== Rattus norvegicus Pre-mRNA-processing factor 6 (Prpf6) ==

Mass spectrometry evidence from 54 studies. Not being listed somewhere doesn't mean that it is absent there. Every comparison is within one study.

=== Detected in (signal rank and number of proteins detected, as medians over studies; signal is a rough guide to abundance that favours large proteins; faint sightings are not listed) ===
heart primordium	no. 670 of 7200 (1 study)
INS-1 cells	no. 730 of 5000 (1 study)
primitive heart tube	no. 930 of 7100 (1 study)
INS-1 832/13 cells	no. 720 of 3200 (1 study)
astrocytes	no. 980 of 3700 (1 study)
neurointermediate lobe of pituitary	no. 1600 of 7400 (2 studies, 1400 to 1900)
INS-1E cells	no. 2000 of 10000 (1 study)
RCS cells	no. 1200 of 3400 (1 study)
thymus	no. 1300 of 3800 (1 study)
testis	no. 1200 of 2900 (2 studies, 1100 to 1300)
atrial cardiomyocytes	no. 1500 of 4400 (1 study)
NR8383 cells	no. 1800 of 6000 (1 study)
cortical neurons	no. 1600 of 4700 (1 study)
heart ventricle	no. 1100 of 2100 (1 study)
kidney	no. 2100 of 7300 (3 studies, 1500 to 3200)
bone marrow mesenchymal stromal cells	no. 2200 of 7300 (1 study)
spleen	no. 1300 of 2600 (1 study)
glomerulus	no. 2100 of 6200 (1 study)
cardiomyocyte-neuron co-culture	no. 1300 of 2500 (1 study)
lung	no. 2200 of 6400 (2 studies, 1600 to 2800)
lateral septum	no. 1800 of 3800 (1 study)
cerebellum molecular layer	no. 2100 of 5100 (1 study)
spinal cord	no. 2300 of 6200 (3 studies, 1300 to 4100)
cardiomyocytes	no. 2000 of 4700 (2 studies, 1700 to 2400)
PC12 cells	no. 1800 of 3600 (1 study)
spermatids	no. 2000 of 4200 (1 study)
spermatocytes	no. 2100 of 4300 (1 study)
kidney tubules	no. 2400 of 5900 (1 study)
prostate	no. 2000 of 3900 (1 study)
oligodendrocyte precursor cells	no. 1900 of 3400 (1 study)
cultured neuronal cells	no. 2600 of 6300 (1 study)
Sertoli cells	no. 2200 of 4400 (1 study)
frontal cortex	no. 2800 of 6700 (1 study)
ovary	no. 1700 of 2400 (1 study)
hippocampus	no. 3000 of 6800 (4 studies, 2500 to 4500)
cerebellar white matter	no. 2600 of 4900 (1 study)
cerebral cortex	no. 2400 of 3900 (1 study)
liver	no. 2400 of 3900 (4 studies, 1600 to 2900)
submandibular gland	no. 2600 of 4700 (1 study)
heart	no. 3100 of 6400 (3 studies, 1500 to 3100)
nucleus accumbens	no. 3000 of 5900 (2 studies, 1600 to 4400)
right atrium	no. 3100 of 5700 (1 study)
left ventricle	no. 3100 of 5400 (1 study)
left atrium	no. 3100 of 5600 (1 study)
brain	no. 2700 of 3900 (3 studies, 1800 to 4800)
right ventricle	no. 3300 of 5300 (1 study)
trigeminal ganglion	no. 3400 of 4800 (1 study)

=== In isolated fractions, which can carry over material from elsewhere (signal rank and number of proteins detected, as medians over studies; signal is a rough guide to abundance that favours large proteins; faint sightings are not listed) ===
spermatids, manchette	no. 150 of 1700 (1 study)
INS-1E cells, nucleus	no. 430 of 9300 (1 study)
forebrain, nucleus	no. 200 of 850 (1 study)
L6 myoblasts, membranes	no. 1200 of 6200 (1 study)
liver, microsomes	no. 1300 of 5400 (1 study)
INS-1E cells, membranes	no. 1900 of 9300 (1 study)

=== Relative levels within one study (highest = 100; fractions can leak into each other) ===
fractions of INS-1E cells: nucleus 100, membranes 10, whole 10, cytoplasm 1

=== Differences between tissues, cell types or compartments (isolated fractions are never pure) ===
femoral bone tissue of rats; defect callus with scaffold vs contralateral bone, diabetic rats, 21 days: 1.3-fold lower (n=4)
Rattus norvegicus INS-1E cells; cytoplasm vs total lysate: 19-fold lower (n=3)
Rattus norvegicus INS-1E cells; nucleus vs total lysate: 9.3-fold higher (n=3)
Rattus norvegicus; testis vs liver, both fresh frozen: 2.6-fold higher (n=4)